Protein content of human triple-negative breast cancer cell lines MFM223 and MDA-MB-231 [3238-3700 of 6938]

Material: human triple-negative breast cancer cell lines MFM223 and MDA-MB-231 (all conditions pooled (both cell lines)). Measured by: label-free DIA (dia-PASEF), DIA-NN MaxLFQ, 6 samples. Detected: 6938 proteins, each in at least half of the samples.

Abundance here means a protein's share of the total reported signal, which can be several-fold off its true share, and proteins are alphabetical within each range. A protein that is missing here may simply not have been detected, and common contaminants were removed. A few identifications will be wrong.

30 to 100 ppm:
- ALAD
- AMFR
- ANAPC10
- BCLAF1
- BRD3
- CEP131
- CLASP2
- DCUN1D1
- DHX38
- EVI2B
- FAT1
- FBXW11
- GHDC
- GPAT3
- HIBCH
- HINT3
- MRPS5
- MTMR2
- NDUFAB1
- NEK7
- NOL9
- NT5DC2
- PAK4
- PDCD4
- PDK2
- PPOX
- RELCH
- RETSAT
- ROCK1
- TBCC
- THEM6
- TMEM97
- TP53I11
- TRIM33
- TTC4
- UBAP2L
- UBL7
- VIPAS39
- VPS35L
- WDR11
- WDR12
- WDR55

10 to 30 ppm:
- AAK1
- AAMP
- ABCC4
- ABCC5
- ABHD11
- ABI2
- ABRAXAS2
- ACOX1
- AFAP1L2
- AJUBA
- AKAP17A
- ALG3
- AMD1
- ANK3
- ANKRD17
- AP3S1
- APAF1
- APPL2
- ARAP1
- ARFGEF1
- ARFGEF2
- ARHGEF12
- ARHGEF18
- ARID2
- ARIH1
- ARMCX3
- ARPIN
- ASB6
- ASCC1
- ASPSCR1
- ASS1
- ASXL2
- ATG2B
- ATP13A3
- ATP2B4
- ATXN2
- BAZ1A
- BCL7A/BCL7B
- BECN1
- BIN3
- BLOC1S1
- BLOC1S4
- BNIP3
- BRD2
- BUD13
- C2orf49
- C3
- C9orf78
- CALCOCO2
- CARMIL1
- CASP2
- CASP8
- CBL
- CCDC22
- CCDC25
- CCDC43
- CCDC59
- CCNT1
- CCPG1
- CDC40
- CDC42BPB
- CDK16
- CDK7
- CEBPB
- CELF1
- CEP290
- CHD1
- CHD1L
- CHID1
- CHLSN
- CHML
- CHMP1A
- CIAO2A
- CLASP1
- CMSS1
- CNOT3
- COIL
- COMMD5
- COMMD9
- COPS6
- COQ6
- CORO2A
- CPT2
- CRIPT
- CRYL1
- CTSA
- CUEDC2
- CUL7
- CWC22
- CWF19L1
- CXADR
- CYBC1
- CYP1B1
- DHODH
- DHRS11
- DHTKD1
- DHX37
- DNAJB2
- DNAJC10
- DPH2
- DVL2
- EEF2K
- EGLN1
- EHBP1L1
- EHMT1
- EHMT2
- ELL
- ELMO2
- ERCC3
- EXOC3
- FAAH
- FAM107B
- FAM177A1
- FAM98C
- FASTKD2
- FBXL19
- FGFR4
- FKBP14
- FNBP4
- FRMD6
- FTSJ1
- FUCA2
- FYTTD1
- GABPB1
- GALNT1
- GAS2L1
- GATA3
- GCC1
- GEMIN6
- GGA1
- GLT8D1
- GMPR2
- GNB1L
- GNB4
- GNL2
- GNPAT
- GPALPP1
- GTF2E1
- GTF3C4
- GTPBP6
- GYS1
- H6PD
- HAUS1
- HAUS8
- HEATR3
- HERC1
- HIP1
- HYPK
- ICA1
- ICE2
- IFI35
- IFRD1
- IGFBP7
- INPPL1
- ISG20L2
- ITGB5
- ITPRID2
- KAT7
- KEAP1
- KIF13B
- KIF15
- KIF1B
- KIF1C
- KIF23
- KIF3B
- KIN
- L3HYPDH
- LAMC1
- LDB1
- LENG1
- LGALS8
- LHPP
- LLGL1
- LLGL2
- LMBRD2
- LRWD1
- MAD1L1
- MAK16
- MAOB
- MAP2K1
- MAP3K20
- MAP4K4
- MAPK7
- MAPKAPK2
- MEAK7
- MED1
- MED14
- MED18
- MED20
- MED27
- METTL14
- METTL26
- METTL3
- MFN1
- MICAL2
- MLF2
- MLST8
- MOB2
- MOB3A
- MOCS3
- MPHOSPH10
- MPHOSPH6
- MPST
- MPZL1
- MRPL17
- MRPL37
- MRPS10
- MRPS9
- MRTFB
- MSH3
- MSRB2
- MTARC2
- MTCL2
- MVK
- MYCBP
- MYO18A
- N4BP1
- NAA20
- NCK1
- NCS1
- NDC80
- NDUFAF1
- NEMP1
- NFKB2
- NMI
- NOC4L
- NOM1
- NQO2
- NUDT14
- NUDT16
- NUF2
- NUP188
- NXN
- ORC5
- OXR1
- PAAF1
- PACS1
- PAK1IP1
- PALS2
- PARD3
- PARP10
- PARP4
- PBRM1
- PCCB
- PCIF1
- PCK2
- PDCL
- PDSS1
- PHIP
- PHKA2
- PHLDB1
- PI4K2A
- PIEZO1
- PIGT
- PIK3C2A
- PIK3C3
- PIP4P1
- PLAU
- PLAUR
- PLEKHA6
- PLPP3
- PLRG1
- POLD1
- POLDIP3
- POLR1C
- POLR2G
- POLR3A
- POP4
- PPP1R10
- PPP1R2/PPP1R2B
- PPP1R9B
- PPP2R2D
- PRCP
- PRKAR1B
- PRKCI
- PRPF38A
- PSME4
- PTDSS1
- PTGES
- PTK7
- PTPN9
- PTPRG
- PTTG1IP
- PVR
- QPRT
- RAB11FIP5
- RAB24
- RABEP1
- RABEP2
- RAD51C
- RAF1
- RAI14
- RALGAPA1
- RASAL2
- RBBP6
- RBM24/RBM38
- RBM27
- RCL1
- RCOR1
- RDH13
- REEP3
- RHOB
- RIF1
- RILPL1
- RIOX2
- RNASEH2C
- RNF126
- RPRD1A
- RPRD2
- RPS6KA4
- RRS1
- RTCA
- RUNX2
- S100A3
- SCAMP1
- SCARB1
- SCML2
- SEH1L
- SEMA3C
- SERPINI1
- SFXN2
- SHARPIN
- SIN3A
- SIN3B
- SIRT2
- SKIC2
- SLC12A7
- SLC30A9
- SLC39A10
- SLC4A1AP
- SLC5A6
- SLC67A1
- SLC7A1
- SMARCAD1
- SMARCC1
- SMARCD2
- SMCHD1
- SMYD3
- SNRNP27
- SNX14
- SNX18
- SNX4
- SORBS3
- SP100
- SPAG7
- SPART
- SPAST
- SPC25
- SPIN1
- SPOUT1
- SRSF4
- STAG1
- STAMBP
- STAMBPL1
- STEEP1
- STRN3
- STX10
- STX6
- STXBP1
- SUN1
- SZRD1
- TARS2
- TBCE
- TCAF1
- TCEA3
- TDP2
- TDRKH
- TELO2
- TERF2IP
- THNSL1
- THOC7
- THYN1
- TIMM10B
- TIMMDC1
- TMED8
- TMEM192
- TMEM70
- TMF1
- TNIP1
- TOM1L2
- TPP1
- TRAM2
- TRAPPC6B
- TRAPPC9
- TRIM16
- TRIM56
- TRIO
- TSEN34
- TTYH3
- TYSND1
- UBA5
- UBAP1
- UBR2
- UBTD2
- UBXN7
- URB1
- USP48
- UTP18
- VCPIP1
- VGLL4
- VKORC1L1
- VRK1
- WAPL
- WDFY1
- WDR26
- WDR4
- WDR74
- WDR82
- WIPF2
- WTAP
- XPC
- XPO4
- YJU2
- ZC3H4
- ZHX3
- ZMYND11
- ZMYND8
- ZNF346
- ZNF598
- ZSWIM8
- ZWINT